Title: Rhodotorula toruloides RHTO_01778 5-coumarate-CoA ligase

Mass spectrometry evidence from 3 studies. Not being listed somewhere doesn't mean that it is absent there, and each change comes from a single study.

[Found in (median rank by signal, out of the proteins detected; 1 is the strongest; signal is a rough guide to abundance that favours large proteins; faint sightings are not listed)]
• cultured cells  #1400 of 2800 (3 studies, 990 to 2000)

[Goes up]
• xylose vs glucose as sole carbon source, in Rhodotorula toruloides CBS 14 cells grown in batch bioreactor cultures under nitrogen limitation: 2.1× (n=3)

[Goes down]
• adapted strain with 20 mmol/L H2O2 (171 h) vs parental strain without H2O2 (168 h), both in late stationary phase, in Rhodotorula toruloides cells grown on xylose in batch bioreactors: 1.8× (n=3)